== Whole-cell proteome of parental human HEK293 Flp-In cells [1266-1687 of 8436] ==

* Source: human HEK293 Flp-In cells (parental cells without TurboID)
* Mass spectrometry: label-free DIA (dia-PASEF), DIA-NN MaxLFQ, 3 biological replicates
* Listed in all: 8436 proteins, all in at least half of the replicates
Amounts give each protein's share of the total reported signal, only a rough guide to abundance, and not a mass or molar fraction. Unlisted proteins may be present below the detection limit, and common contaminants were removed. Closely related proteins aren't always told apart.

1266. MRPL10 – Large ribosomal subunit protein uL10m [0.017%]
1267. PYGL – Glycogen phosphorylase, liver form [0.017%]
1268. CSTF3 – Cleavage stimulation factor subunit 3 [0.017%]
1269. RPRD1B – Regulation of nuclear pre-mRNA domain-containing protein 1B [0.017%]
1270. ENSA – Alpha-endosulfine [0.017%]
1271. RAB21 – Ras-related protein Rab-21 [0.017%]
1272. GSE1 – Genetic suppressor element 1 [0.017%]
1273. CDC5L – Cell division cycle 5-like protein [0.017%]
1274. SEC13 – Protein SEC13 homolog [0.017%]
1275. CCDC47 – PAT complex subunit CCDC47 [0.017%]
1276. RRP1 – Ribosomal RNA processing protein 1 homolog A [0.017%]
1277. ACAA2 – 3-ketoacyl-CoA thiolase, mitochondrial [0.017%]
1278. EIF4G2 – Eukaryotic translation initiation factor 4 gamma 2 [0.017%]
1279. AGK – Acylglycerol kinase, mitochondrial [0.017%]
1280. THOC3 – THO complex subunit 3 [0.017%]
1281. GGCT – Gamma-glutamylcyclotransferase [0.017%]
1282. PRPS1 – Ribose-phosphate pyrophosphokinase 1 [0.017%]
1283. STXBP2 – Syntaxin-binding protein 2 [0.017%]
1284. SNX6 – Sorting nexin-6 [0.017%]
1285. PFKM – ATP-dependent 6-phosphofructokinase, muscle type [0.017%]
1286. NUP214 – Nuclear pore complex protein Nup214 [0.017%]
1287. ZPR1 – Zinc finger protein ZPR1 [0.017%]
1288. MAT2B – Methionine adenosyltransferase 2 subunit beta [0.017%]
1289. COPS2 – COP9 signalosome complex subunit 2 [0.017%]
1290. NHERF1 – Na(+)/H(+) exchange regulatory cofactor NHE-RF1 [0.017%]
1291. GNAS – Guanine nucleotide-binding protein G(s) subunit alpha isoforms XLas [0.017%]
1292. RRM2 – Ribonucleoside-diphosphate reductase subunit M2 [0.017%]
1293. SURF4 – Surfeit locus protein 4 [0.017%]
1294. CPOX – Oxygen-dependent coproporphyrinogen-III oxidase, mitochondrial [0.017%]
1295. DCAF7 – DDB1- and CUL4-associated factor 7 [0.017%]
1296. PDCD10 – Programmed cell death protein 10 [0.017%]
1297. DPM1 – Dolichol-phosphate mannosyltransferase subunit 1 [0.017%]
1298. MIEN1 – Migration and invasion enhancer 1 [0.017%]
1299. RAB2A – Ras-related protein Rab-2A [0.016%]
1300. LMAN2 – Vesicular integral-membrane protein VIP36 [0.016%]
1301. CFDP1 – Craniofacial development protein 1 [0.016%]
1302. UGGT1 – UDP-glucose:glycoprotein glucosyltransferase 1 [0.016%]
1303. UBQLN2 – Ubiquilin-2 [0.016%]
1304. PEF1 – Peflin [0.016%]
1305. EIF4G3 – Eukaryotic translation initiation factor 4 gamma 3 [0.016%]
1306. SMC2 – Structural maintenance of chromosomes protein 2 [0.016%]
1307. CUL1 – Cullin-1 [0.016%]
1308. UHRF1 – E3 ubiquitin-protein ligase UHRF1 [0.016%]
1309. CDV3 – Protein CDV3 homolog [0.016%]
1310. NDUFAB1 – Acyl carrier protein, mitochondrial [0.016%]
1311. NSDHL – Sterol-4-alpha-carboxylate 3-dehydrogenase, decarboxylating [0.016%]
1312. UTRN – Utrophin [0.016%]
1313. DSG2 – Desmoglein-2 [0.016%]
1314. CIAO1 – Probable cytosolic iron-sulfur protein assembly protein CIAO1 [0.016%]
1315. CSRP2 – Cysteine and glycine-rich protein 2 [0.016%]
1316. TRMT11 – tRNA (guanine(10)-N(2))-methyltransferase TRMT11 [0.016%]
1317. TCP11L1 – T-complex protein 11-like protein 1 [0.016%]
1318. THEM6 – Protein THEM6 [0.016%]
1319. NUP50 – Nuclear pore complex protein Nup50 [0.016%]
1320. SEC24C – Protein transport protein Sec24C [0.016%]
1321. TUBB6 – Tubulin beta-6 chain [0.016%]
1322. EFHD2 – EF-hand domain-containing protein D2 [0.016%]
1323. YKT6 – Synaptobrevin homolog YKT6 [0.016%]
1324. CLUH – Clustered mitochondria protein homolog [0.016%]
1325. SRPK1 – SRSF protein kinase 1 [0.016%]
1326. SMG7 – Nonsense-mediated mRNA decay factor SMG7 [0.016%]
1327. CHMP1A – Charged multivesicular body protein 1a [0.016%]
1328. AP1M1 – AP-1 complex subunit mu-1 [0.016%]
1329. GPS1 – COP9 signalosome complex subunit 1 [0.016%]
1330. APEH – Acylamino-acid-releasing enzyme [0.016%]
1331. PSMC3IP – Homologous-pairing protein 2 homolog [0.016%]
1332. TOMM6 – Mitochondrial import receptor subunit TOM6 homolog [0.016%]
1333. CEBPZ – CCAAT/enhancer-binding protein zeta [0.016%]
1334. RANBP2 – E3 SUMO-protein ligase RanBP2 [0.016%]
1335. GSPT1 – Eukaryotic peptide chain release factor GTP-binding subunit ERF3A [0.016%]
1336. NDUFA11 – NADH dehydrogenase [ubiquinone] 1 alpha subcomplex subunit 11 [0.016%]
1337. UFD1 – Ubiquitin recognition factor in ER-associated degradation protein 1 [0.016%]
1338. HDDC2 – 5'-deoxynucleotidase HDDC2 [0.016%]
1339. PPP2R5D – Serine/threonine-protein phosphatase 2A 56 kDa regulatory subunit delta isoform [0.016%]
1340. ASS1 – Argininosuccinate synthase [0.016%]
1341. DDX23 – Probable ATP-dependent RNA helicase DDX23 [0.016%]
1342. GHITM – Growth hormone-inducible transmembrane protein [0.016%]
1343. PYGB – Glycogen phosphorylase, brain form [0.016%]
1344. SPCS3 – Signal peptidase complex subunit 3 [0.016%]
1345. PTPN11 – Tyrosine-protein phosphatase non-receptor type 11 [0.016%]
1346. CA2 – Carbonic anhydrase 2 [0.016%]
1347. TBCE – Tubulin-specific chaperone E [0.016%]
1348. ADK – Adenosine kinase [0.016%]
1349. MTAP – S-methyl-5'-thioadenosine phosphorylase [0.016%]
1350. ATXN2L – Ataxin-2-like protein [0.016%]
1351. U2SURP – U2 snRNP-associated SURP motif-containing protein [0.016%]
1352. MAD2L1 – Mitotic spindle assembly checkpoint protein MAD2A [0.016%]
1353. USP7 – Ubiquitin carboxyl-terminal hydrolase 7 [0.016%]
1354. NHLRC2 – NHL repeat-containing protein 2 [0.016%]
1355. DYNLRB1 – Dynein light chain roadblock-type 1 [0.016%]
1356. NUP205 – Nuclear pore complex protein Nup205 [0.016%]
1357. IQGAP1 – Ras GTPase-activating-like protein IQGAP1 [0.016%]
1358. ENO2 – Gamma-enolase [0.016%]
1359. APMAP – Adipocyte plasma membrane-associated protein [0.016%]
1360. MRPS26 – Small ribosomal subunit protein mS26 [0.016%]
1361. PFDN4 – Prefoldin subunit 4 [0.016%]
1362. CEP43 – Centrosomal protein 43 [0.016%]
1363. EMC1 – ER membrane protein complex subunit 1 [0.015%]
1364. GFPT1 – Glutamine--fructose-6-phosphate aminotransferase [isomerizing] 1 [0.015%]
1365. PMPCA – Mitochondrial-processing peptidase subunit alpha [0.015%]
1366. CBL – E3 ubiquitin-protein ligase CBL [0.015%]
1367. SMS – Spermine synthase [0.015%]
1368. NAA25 – N-alpha-acetyltransferase 25, NatB auxiliary subunit [0.015%]
1369. VPS29 – Vacuolar protein sorting-associated protein 29 [0.015%]
1370. FAM114A2 – Protein FAM114A2 [0.015%]
1371. CSTF2 – Cleavage stimulation factor subunit 2 [0.015%]
1372. HMGA2 – High mobility group protein HMGI-C [0.015%]
1373. LANCL1 – Glutathione S-transferase LANCL1 [0.015%]
1374. XPOT – Exportin-T [0.015%]
1375. RAB14 – Ras-related protein Rab-14 [0.015%]
1376. MRE11 – Double-strand break repair protein MRE11 [0.015%]
1377. CSNK1A1 – Casein kinase I isoform alpha [0.015%]
1378. CCAR1 – Cell division cycle and apoptosis regulator protein 1 [0.015%]
1379. DSP – Desmoplakin [0.015%]
1380. XRCC1 – DNA repair protein XRCC1 [0.015%]
1381. NTMT1 – N-terminal Xaa-Pro-Lys N-methyltransferase 1 [0.015%]
1382. IDI1 – Isopentenyl-diphosphate Delta-isomerase 1 [0.015%]
1383. AGL – Glycogen debranching enzyme [0.015%]
1384. ERO1A – ERO1-like protein alpha [0.015%]
1385. VPS25 – Vacuolar protein-sorting-associated protein 25 [0.015%]
1386. GPX1 – Glutathione peroxidase 1 [0.015%]
1387. GNS – N-acetylglucosamine-6-sulfatase [0.015%]
1388. ARPC5 – Actin-related protein 2/3 complex subunit 5 [0.015%]
1389. CENPV – Centromere protein V [0.015%]
1390. NUP62 – Nuclear pore glycoprotein p62 [0.015%]
1391. RBM17 – Splicing factor 45 [0.015%]
1392. RBM12 – RNA-binding protein 12 [0.015%]
1393. CRYZL1 – Quinone oxidoreductase-like protein 1 [0.015%]
1394. MPST – 3-mercaptopyruvate sulfurtransferase [0.015%]
1395. AP2M1 – AP-2 complex subunit mu [0.015%]
1396. SUCLA2 – Succinate--CoA ligase [ADP-forming] subunit beta, mitochondrial [0.015%]
1397. MSH2 – DNA mismatch repair protein Msh2 [0.015%]
1398. RFC4 – Replication factor C subunit 4 [0.015%]
1399. ECPAS – Proteasome adapter and scaffold protein ECM29 [0.015%]
1400. SAMHD1 – Deoxynucleoside triphosphate triphosphohydrolase SAMHD1 [0.015%]
1401. ZNF326 – DBIRD complex subunit ZNF326 [0.015%]
1402. USP54 – Ubiquitin carboxyl-terminal hydrolase 54 [0.015%]
1403. NOSIP – Nitric oxide synthase-interacting protein [0.015%]
1404. ELP3 – Elongator complex protein 3 [0.015%]
1405. CSNK2A2 – Casein kinase II subunit alpha' [0.015%]
1406. LRRC40 – Leucine-rich repeat-containing protein 40 [0.015%]
1407. DDX56 – Probable ATP-dependent RNA helicase DDX56 [0.015%]
1408. SRPRB – Signal recognition particle receptor subunit beta [0.015%]
1409. DIAPH1 – Protein diaphanous homolog 1 [0.015%]
1410. DNASE2 – Deoxyribonuclease-2-alpha [0.015%]
1411. CKAP4 – Cytoskeleton-associated protein 4 [0.015%]
1412. CTTN – Src substrate cortactin [0.015%]
1413. ZC3H11A – Zinc finger CCCH domain-containing protein 11A [0.015%]
1414. RRP12 – RRP12-like protein [0.015%]
1415. LIN7C – Protein lin-7 homolog C [0.015%]
1416. POLR2E – DNA-directed RNA polymerases I, II, and III subunit RPABC1 [0.015%]
1417. IARS2 – Isoleucine--tRNA ligase, mitochondrial [0.015%]
1418. SLC25A4 – ADP/ATP translocase 1 [0.015%]
1419. EIF1 – Eukaryotic translation initiation factor 1 [0.015%]
1420. MRPL40 – Large ribosomal subunit protein mL40 [0.015%]
1421. NDUFB9 – NADH dehydrogenase [ubiquinone] 1 beta subcomplex subunit 9 [0.015%]
1422. GSTM3 – Glutathione S-transferase Mu 3 [0.015%]
1423. SDAD1 – Protein SDA1 homolog [0.015%]
1424. ZRANB2 – Zinc finger Ran-binding domain-containing protein 2 [0.015%]
1425. GALK1 – Galactokinase [0.015%]
1426. DHX57 – Putative ATP-dependent RNA helicase DHX57 [0.015%]
1427. CISD1 – CDGSH iron-sulfur domain-containing protein 1 [0.015%]
1428. ORC4 – Origin recognition complex subunit 4 [0.015%]
1429. TRMT1 – tRNA (guanine(26)-N(2))-dimethyltransferase [0.015%]
1430. HEXB – Beta-hexosaminidase subunit beta [0.015%]
1431. CISD2 – CDGSH iron-sulfur domain-containing protein 2 [0.015%]
1432. AMDHD2 – N-acetylglucosamine-6-phosphate deacetylase [0.015%]
1433. USO1 – General vesicular transport factor p115 [0.015%]
1434. LRP2 – Low-density lipoprotein receptor-related protein 2 [0.015%]
1435. AQR – RNA helicase aquarius [0.015%]
1436. PTRHD1 – Putative peptidyl-tRNA hydrolase PTRHD1 [0.015%]
1437. CUTC – Copper homeostasis protein cutC homolog [0.015%]
1438. MBNL1 – Muscleblind-like protein 1 [0.015%]
1439. PEA15 – Astrocytic phosphoprotein PEA-15 [0.015%]
1440. GLRX5 – Glutaredoxin-related protein 5, mitochondrial [0.015%]
1441. UBXN6 – UBX domain-containing protein 6 [0.015%]
1442. MRI1 – Methylthioribose-1-phosphate isomerase [0.015%]
1443. SRRM1 – Serine/arginine repetitive matrix protein 1 [0.015%]
1444. UNC45A – Protein unc-45 homolog A [0.015%]
1445. AHNAK – Neuroblast differentiation-associated protein AHNAK [0.014%]
1446. TPD52L1 – Tumor protein D53 [0.014%]
1447. SLC3A2 – Amino acid transporter heavy chain SLC3A2 [0.014%]
1448. S100A13 – Protein S100-A13 [0.014%]
1449. RAE1 – mRNA export factor RAE1 [0.014%]
1450. DPYSL5 – Dihydropyrimidinase-related protein 5 [0.014%]
1451. RBM25 – RNA-binding protein 25 [0.014%]
1452. TRIP12 – E3 ubiquitin-protein ligase TRIP12 [0.014%]
1453. TOMM5 – Mitochondrial import receptor subunit TOM5 homolog [0.014%]
1454. GORASP2 – Golgi reassembly-stacking protein 2 [0.014%]
1455. RTN3 – Reticulon-3 [0.014%]
1456. NDUFS1 – NADH-ubiquinone oxidoreductase 75 kDa subunit, mitochondrial [0.014%]
1457. DHCR7 – 7-dehydrocholesterol reductase [0.014%]
1458. REEP5 – Receptor expression-enhancing protein 5 [0.014%]
1459. MTHFD2 – Bifunctional methylenetetrahydrofolate dehydrogenase/cyclohydrolase, mitochondrial [0.014%]
1460. PRRC2A – Protein PRRC2A [0.014%]
1461. WDR5 – WD repeat-containing protein 5 [0.014%]
1462. ARL8B – ADP-ribosylation factor-like protein 8B [0.014%]
1463. RAD23A – UV excision repair protein RAD23 homolog A [0.014%]
1464. FKBP2 – Peptidyl-prolyl cis-trans isomerase FKBP2 [0.014%]
1465. RTKN – Rhotekin [0.014%]
1466. ABCB6 – ATP-binding cassette sub-family B member 6 [0.014%]
1467. EXOC7 – Exocyst complex component 7 [0.014%]
1468. TSG101 – Tumor susceptibility gene 101 protein [0.014%]
1469. MRPL19 – Large ribosomal subunit protein bL19m [0.014%]
1470. DNAJC9 – DnaJ homolog subfamily C member 9 [0.014%]
1471. MSI2 – RNA-binding protein Musashi homolog 2 [0.014%]
1472. EML4 – Echinoderm microtubule-associated protein-like 4 [0.014%]
1473. MRPL39 – Large ribosomal subunit protein mL39 [0.014%]
1474. NDUFB10 – NADH dehydrogenase [ubiquinone] 1 beta subcomplex subunit 10 [0.014%]
1475. HDHD5 – Haloacid dehalogenase-like hydrolase domain-containing 5 [0.014%]
1476. CNP – 2',3'-cyclic-nucleotide 3'-phosphodiesterase [0.014%]
1477. EI24 – Etoposide-induced protein 2.4 homolog [0.014%]
1478. RAB4A – Ras-related protein Rab-4A [0.014%]
1479. AP3S1 – AP-3 complex subunit sigma-1 [0.014%]
1480. GOLGA3 – Golgin subfamily A member 3 [0.014%]
1481. NDUFAF3 – NADH dehydrogenase [ubiquinone] 1 alpha subcomplex assembly factor 3 [0.014%]
1482. MAPK3 – Mitogen-activated protein kinase 3 [0.014%]
1483. CYB5B – Cytochrome b5 type B [0.014%]
1484. FKBP5 – Peptidyl-prolyl cis-trans isomerase FKBP5 [0.014%]
1485. SRPRA – Signal recognition particle receptor subunit alpha [0.014%]
1486. SBDS – Ribosome maturation protein SBDS [0.014%]
1487. NDUFAF2 – NADH dehydrogenase [ubiquinone] 1 alpha subcomplex assembly factor 2 [0.014%]
1488. SAP18 – Histone deacetylase complex subunit SAP18 [0.014%]
1489. RRS1 – Ribosome biogenesis regulatory protein homolog [0.014%]
1490. PGRMC2 – Membrane-associated progesterone receptor component 2 [0.014%]
1491. NSA2 – Ribosome biogenesis protein NSA2 homolog [0.014%]
1492. TRIR – Telomerase RNA component interacting RNase [0.014%]
1493. COPG2 – Coatomer subunit gamma-2 [0.014%]
1494. FKBP8 – Peptidyl-prolyl cis-trans isomerase FKBP8 [0.014%]
1495. NDRG3 – Protein NDRG3 [0.014%]
1496. FAM3C – Protein FAM3C [0.014%]
1497. DPYSL3 – Dihydropyrimidinase-related protein 3 [0.014%]
1498. ASL – Argininosuccinate lyase [0.014%]
1499. CUL2 – Cullin-2 [0.014%]
1500. PRPF4 – U4/U6 small nuclear ribonucleoprotein Prp4 [0.014%]
1501. EIF2B2 – Translation initiation factor eIF2B subunit beta [0.014%]
1502. CUL4B – Cullin-4B [0.014%]
1503. NUP133 – Nuclear pore complex protein Nup133 [0.014%]
1504. TXLNA – Alpha-taxilin [0.014%]
1505. WBP11 – WW domain-binding protein 11 [0.014%]
1506. TIMM23 – Mitochondrial import inner membrane translocase subunit Tim23 [0.014%]
1507. HP1BP3 – Heterochromatin protein 1-binding protein 3 [0.014%]
1508. IMPDH1 – Inosine-5'-monophosphate dehydrogenase 1 [0.014%]
1509. UCHL5 – Ubiquitin carboxyl-terminal hydrolase isozyme L5 [0.014%]
1510. HLCS – Biotin--protein ligase [0.014%]
1511. BAG6 – Large proline-rich protein BAG6 [0.014%]
1512. PUS7 – Pseudouridylate synthase 7 homolog [0.014%]
1513. MRPS9 – Small ribosomal subunit protein uS9m [0.014%]
1514. WDR12 – Ribosome biogenesis protein WDR12 [0.014%]
1515. NDUFB1 – NADH dehydrogenase [ubiquinone] 1 beta subcomplex subunit 1 [0.014%]
1516. GNA13 – Guanine nucleotide-binding protein subunit alpha-13 [0.014%]
1517. EPHX1 – Epoxide hydrolase 1 [0.014%]
1518. COPS8 – COP9 signalosome complex subunit 8 [0.014%]
1519. TLN2 – Talin-2 [0.014%]
1520. NSMCE3 – Non-structural maintenance of chromosomes element 3 homolog [0.014%]
1521. DDX27 – Probable ATP-dependent RNA helicase DDX27 [0.014%]
1522. PRRC2C – Protein PRRC2C [0.014%]
1523. NOC2L – Nucleolar complex protein 2 homolog [0.014%]
1524. GMFB – Glia maturation factor beta [0.014%]
1525. PDE12 – 2',5'-phosphodiesterase 12 [0.014%]
1526. VPS13A – Intermembrane lipid transfer protein VPS13A [0.014%]
1527. TBL3 – Transducin beta-like protein 3 [0.014%]
1528. FDFT1 – Squalene synthase [0.014%]
1529. CAPN2 – Calpain-2 catalytic subunit [0.014%]
1530. SEC23A – Protein transport protein Sec23A [0.014%]
1531. DDX47 – Probable ATP-dependent RNA helicase DDX47 [0.014%]
1532. ACBD3 – Golgi resident protein GCP60 [0.014%]
1533. TRIM25 – E3 ubiquitin/ISG15 ligase TRIM25 [0.014%]
1534. DR1 – Protein Dr1 [0.014%]
1535. RPS6KA3 – Ribosomal protein S6 kinase alpha-3 [0.014%]
1536. RAD50 – DNA repair protein RAD50 [0.014%]
1537. TOP2B – DNA topoisomerase 2-beta [0.014%]
1538. PAF1 – RNA polymerase II-associated factor 1 homolog [0.014%]
1539. MRPS7 – Small ribosomal subunit protein uS7m [0.014%]
1540. TRMT61A – tRNA (adenine(58)-N(1))-methyltransferase catalytic subunit TRMT61A [0.014%]
1541. CKAP5 – Cytoskeleton-associated protein 5 [0.013%]
1542. DNAJA3 – DnaJ homolog subfamily A member 3, mitochondrial [0.013%]
1543. S100A10 – Protein S100-A10 [0.013%]
1544. SUMF2 – Inactive C-alpha-formylglycine-generating enzyme 2 [0.013%]
1545. PPP1R7 – Protein phosphatase 1 regulatory subunit 7 [0.013%]
1546. HEATR3 – HEAT repeat-containing protein 3 [0.013%]
1547. NDUFB11 – NADH dehydrogenase [ubiquinone] 1 beta subcomplex subunit 11, mitochondrial [0.013%]
1548. UBE2O – (E3-independent) E2 ubiquitin-conjugating enzyme [0.013%]
1549. TMEM43 – Transmembrane protein 43 [0.013%]
1550. POLR2H – DNA-directed RNA polymerases I, II, and III subunit RPABC3 [0.013%]
1551. RACGAP1 – Rac GTPase-activating protein 1 [0.013%]
1552. ATP6V0D1 – V-type proton ATPase subunit d 1 [0.013%]
1553. SARS2 – Serine--tRNA ligase, mitochondrial [0.013%]
1554. HEBP2 – Heme-binding protein 2 [0.013%]
1555. PRAF2 – PRA1 family protein 2 [0.013%]
1556. METTL1 – tRNA (guanine-N(7)-)-methyltransferase [0.013%]
1557. TPM1 – Tropomyosin alpha-1 chain [0.013%]
1558. SART3 – Spliceosome associated factor 3, U4/U6 recycling protein [0.013%]
1559. COA4 – Cytochrome c oxidase assembly factor 4 homolog, mitochondrial [0.013%]
1560. DTYMK – Thymidylate kinase [0.013%]
1561. MTA1 – Metastasis-associated protein MTA1 [0.013%]
1562. BTF3L4 – Transcription factor BTF3 homolog 4 [0.013%]
1563. YARS2 – Tyrosine--tRNA ligase, mitochondrial [0.013%]
1564. DYNLL2 – Dynein light chain 2, cytoplasmic [0.013%]
1565. CRYZ – Quinone oxidoreductase [0.013%]
1566. ARPC1A – Actin-related protein 2/3 complex subunit 1A [0.013%]
1567. ACOT9 – Acyl-coenzyme A thioesterase 9, mitochondrial [0.013%]
1568. FAM136A – Protein FAM136A [0.013%]
1569. BPNT1 – 3'(2'),5'-bisphosphate nucleotidase 1 [0.013%]
1570. PTPN1 – Tyrosine-protein phosphatase non-receptor type 1 [0.013%]
1571. LIG3 – DNA ligase 3 [0.013%]
1572. SYPL1 – Synaptophysin-like protein 1 [0.013%]
1573. METAP1 – Methionine aminopeptidase 1 [0.013%]
1574. CCDC86 – Coiled-coil domain-containing protein 86 [0.013%]
1575. OSBP – Oxysterol-binding protein 1 [0.013%]
1576. MDC1 – Mediator of DNA damage checkpoint protein 1 [0.013%]
1577. DYNC1LI1 – Cytoplasmic dynein 1 light intermediate chain 1 [0.013%]
1578. NUP54 – Nucleoporin p54 [0.013%]
1579. CDK5 – Cyclin-dependent kinase 5 [0.013%]
1580. LAMTOR5 – Ragulator complex protein LAMTOR5 [0.013%]
1581. PGM2 – Phosphopentomutase [0.013%]
1582. WDR82 – WD repeat-containing protein 82 [0.013%]
1583. DUS3L – tRNA-dihydrouridine(47) synthase [NAD(P)(+)]-like [0.013%]
1584. SPRYD4 – SPRY domain-containing protein 4 [0.013%]
1585. ASRGL1 – Isoaspartyl peptidase/L-asparaginase [0.013%]
1586. RAB1A – Ras-related protein Rab-1A [0.013%]
1587. RBM4 – RNA-binding protein 4 [0.013%]
1588. RAC3 – Ras-related C3 botulinum toxin substrate 3 [0.013%]
1589. QKI – KH domain-containing RNA-binding protein QKI [0.013%]
1590. MAP2K2 – Dual specificity mitogen-activated protein kinase kinase 2 [0.013%]
1591. OGDH – 2-oxoglutarate dehydrogenase complex component E1 [0.013%]
1592. ALDOC – Fructose-bisphosphate aldolase C [0.013%]
1593. NOL6 – Nucleolar protein 6 [0.013%]
1594. CDK4 – Cyclin-dependent kinase 4 [0.013%]
1595. SF3B4 – Splicing factor 3B subunit 4 [0.013%]
1596. ADD1 – Alpha-adducin [0.013%]
1597. DCTN3 – Dynactin subunit 3 [0.013%]
1598. VAPB – Vesicle-associated membrane protein-associated protein B/C [0.013%]
1599. CHMP7 – Charged multivesicular body protein 7 [0.013%]
1600. ITGA4 – Integrin alpha-4 [0.013%]
1601. ZMPSTE24 – CAAX prenyl protease 1 homolog [0.013%]
1602. DHX33 – ATP-dependent RNA helicase DHX33 [0.013%]
1603. ZC3HAV1 – Zinc finger CCCH-type antiviral protein 1 [0.013%]
1604. NUP107 – Nuclear pore complex protein Nup107 [0.013%]
1605. PARD3 – Partitioning defective 3 homolog [0.013%]
1606. HTATSF1 – 17S U2 SnRNP complex component HTATSF1 [0.013%]
1607. ACSL3 – Fatty acid CoA ligase Acsl3 [0.013%]
1608. MT-ATP8 – ATP synthase F(0) complex subunit 8 [0.013%]
1609. EIF2AK2 – Interferon-induced, double-stranded RNA-activated protein kinase [0.013%]
1610. EXOSC9 – Exosome complex component RRP45 [0.013%]
1611. CCNB1 – G2/mitotic-specific cyclin-B1 [0.013%]
1612. OSGEP – tRNA N6-adenosine threonylcarbamoyltransferase [0.013%]
1613. DHX16 – Pre-mRNA-splicing factor ATP-dependent RNA helicase DHX16 [0.013%]
1614. TIAL1 – Nucleolysin TIAR [0.013%]
1615. MRPS28 – Small ribosomal subunit protein bS1m [0.013%]
1616. PURA – Transcriptional activator protein Pur-alpha [0.013%]
1617. COQ8A – Atypical kinase COQ8A, mitochondrial [0.013%]
1618. PAPSS1 – Bifunctional 3'-phosphoadenosine 5'-phosphosulfate synthase 1 [0.013%]
1619. SCARB2 – Lysosome membrane protein 2 [0.013%]
1620. SPART – Spartin [0.013%]
1621. SSBP1 – Single-stranded DNA-binding protein, mitochondrial [0.013%]
1622. UGP2 – UTP--glucose-1-phosphate uridylyltransferase [0.013%]
1623. ZNF428 – Zinc finger protein 428 [0.013%]
1624. AAAS – Aladin [0.013%]
1625. GPHN – Gephyrin [0.013%]
1626. NUBP2 – Cytosolic Fe-S cluster assembly factor NUBP2 [0.013%]
1627. SEC23B – Protein transport protein Sec23B [0.013%]
1628. CMC1 – COX assembly mitochondrial protein homolog [0.013%]
1629. PPP6R3 – Serine/threonine-protein phosphatase 6 regulatory subunit 3 [0.013%]
1630. IRGQ – Immunity-related GTPase family Q protein [0.013%]
1631. LSM7 – U6 snRNA-associated Sm-like protein LSm7 [0.013%]
1632. UGDH – UDP-glucose 6-dehydrogenase [0.013%]
1633. ACTN1 – Alpha-actinin-1 [0.013%]
1634. WDR43 – WD repeat-containing protein 43 [0.013%]
1635. PLOD1 – Procollagen-lysine,2-oxoglutarate 5-dioxygenase 1 [0.013%]
1636. PUS1 – Pseudouridylate synthase 1 homolog [0.013%]
1637. RPL36A – Large ribosomal subunit protein eL42 [0.013%]
1638. SNX2 – Sorting nexin-2 [0.013%]
1639. BIRC6 – Dual E2 ubiquitin-conjugating enzyme/E3 ubiquitin-protein ligase BIRC6 [0.013%]
1640. SMARCA1 – SWI/SNF-related matrix-associated actin-dependent regulator of chromatin subfamily A member 1 [0.013%]
1641. SNAPC4 – snRNA-activating protein complex subunit 4 [0.013%]
1642. GAR1 – H/ACA ribonucleoprotein complex subunit 1 [0.013%]
1643. FTSJ3 – pre-rRNA 2'-O-ribose RNA methyltransferase FTSJ3 [0.013%]
1644. OGT – UDP-N-acetylglucosamine--peptide N-acetylglucosaminyltransferase 110 kDa subunit [0.013%]
1645. TOPBP1 – DNA topoisomerase 2-binding protein 1 [0.013%]
1646. SFSWAP – Splicing factor, suppressor of white-apricot homolog [0.013%]
1647. AASDHPPT – L-aminoadipate-semialdehyde dehydrogenase-phosphopantetheinyl transferase [0.013%]
1648. PNPT1 – Polyribonucleotide nucleotidyltransferase 1, mitochondrial [0.013%]
1649. POLDIP2 – Polymerase delta-interacting protein 2 [0.013%]
1650. DNM3 – Dynamin-3 [0.013%]
1651. NPLOC4 – Nuclear protein localization protein 4 homolog [0.013%]
1652. CPVL – Probable serine carboxypeptidase CPVL [0.013%]
1653. PODXL – Podocalyxin [0.013%]
1654. NUP37 – Nucleoporin Nup37 [0.013%]
1655. DDI2 – Protein DDI1 homolog 2 [0.013%]
1656. ECHDC1 – Ethylmalonyl-CoA decarboxylase [0.013%]
1657. NAPA – Alpha-soluble NSF attachment protein [0.013%]
1658. PALS2 – Protein PALS2 [0.013%]
1659. LGALS3BP – Galectin-3-binding protein [0.013%]
1660. TSPYL1 – Testis-specific Y-encoded-like protein 1 [0.013%]
1661. EEA1 – Early endosome antigen 1 [0.013%]
1662. SMAP1 – Stromal membrane-associated protein 1 [0.013%]
1663. CDC123 – Translation initiation factor eIF2 assembly protein [0.013%]
1664. NUDCD2 – NudC domain-containing protein 2 [0.013%]
1665. YTHDC2 – 3'-5' RNA helicase YTHDC2 [0.013%]
1666. MESD – LRP chaperone MESD [0.013%]
1667. CHMP2A – Charged multivesicular body protein 2a [0.013%]
1668. RBM12B – RNA-binding protein 12B [0.013%]
1669. RTCA – RNA 3'-terminal phosphate cyclase [0.013%]
1670. PBDC1 – Protein PBDC1 [0.013%]
1671. DHX29 – ATP-dependent RNA helicase DHX29 [0.013%]
1672. SPC24 – Kinetochore protein Spc24 [0.012%]
1673. TOMM70 – Mitochondrial import receptor subunit TOM70 [0.012%]
1674. AAGAB – Alpha- and gamma-adaptin-binding protein p34 [0.012%]
1675. GNPNAT1 – Glucosamine 6-phosphate N-acetyltransferase [0.012%]
1676. DDX51 – ATP-dependent RNA helicase DDX51 [0.012%]
1677. PRPF38B – Pre-mRNA-splicing factor 38B [0.012%]
1678. TUBA4A – Tubulin alpha-4A chain [0.012%]
1679. AP1G1 – AP-1 complex subunit gamma-1 [0.012%]
1680. TSNAX – Translin-associated protein X [0.012%]
1681. LTV1 – Protein LTV1 homolog [0.012%]
1682. ANAPC7 – Anaphase-promoting complex subunit 7 [0.012%]
1683. NIF3L1 – NIF3-like protein 1 [0.012%]
1684. PROCR – Endothelial protein C receptor [0.012%]
1685. YRDC – Threonylcarbamoyl-AMP synthase [0.012%]
1686. WDR75 – WD repeat-containing protein 75 [0.012%]
1687. BOP1 – Ribosome biogenesis protein BOP1 [0.012%]